A0A140VJK2, Glycerol-3-phosphate dehydrogenase in Homo sapiens

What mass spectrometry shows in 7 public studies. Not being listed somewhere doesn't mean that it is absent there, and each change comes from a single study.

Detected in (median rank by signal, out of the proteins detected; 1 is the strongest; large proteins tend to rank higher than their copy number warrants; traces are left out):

craniopharyngioma [no. 99 of 5300 (1 study)]
gingival fibroblasts (Homo sapiens with Human alphaherpesvirus 1) [no. 930 of 5200 (1 study)]
hTERT-BJ-5ta fibroblasts [no. 830 of 2300 (1 study)]
coronary artery smooth muscle cells [no. 1700 of 3600 (2 studies, 1600 to 1800)]
T2 cells [no. 3300 of 4700 (1 study)]

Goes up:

human gingival fibroblasts cultured in vitro; HSV-1 infection 48 h vs 0 h: 1.6× (n=3)
human gingival fibroblasts cultured in vitro; HSV-1 infection 72 h vs 0 h: 1.6× (n=3)
surface proteins of human monocyte-derived macrophages differentiated in culture from CD14+ blood monocytes; interferon gamma (M1 polarisation) vs M-CSF-only control: 1.6× (n=2)